## CAMPLR22A2D_LOCUS2195, Genome assembly chromosome: II in Triticum aestivum [W5B016]

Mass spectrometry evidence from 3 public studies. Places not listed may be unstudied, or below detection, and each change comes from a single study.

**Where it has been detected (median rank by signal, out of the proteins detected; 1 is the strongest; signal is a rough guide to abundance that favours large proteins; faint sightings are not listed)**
root [no. 320 of 6100 (1 study)]
leaf [no. 470 of 4100 (1 study)]
sourdough (microbial community with Triticum aestivum) [no. 1600 of 2500 (1 study)]